lpdC (Dihydrolipoyl dehydrogenase), Mycobacterium tuberculosis

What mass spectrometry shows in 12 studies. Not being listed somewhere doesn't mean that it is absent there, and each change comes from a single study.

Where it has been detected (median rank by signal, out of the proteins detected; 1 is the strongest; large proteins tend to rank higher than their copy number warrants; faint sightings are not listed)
- cultured cells | #97 of 2000 (11 studies, middle half 83 to 220)

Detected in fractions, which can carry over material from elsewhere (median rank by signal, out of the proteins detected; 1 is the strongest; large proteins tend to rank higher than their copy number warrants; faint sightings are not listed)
- cultured cells, culture medium | #94 of 760 (2 studies, 57 to 130)

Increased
- culture filtrate of Mycobacterium tuberculosis clinical isolate S169 cultures; acid stress pH 4.5 vs pH 6.5: 3.9-fold (n=3)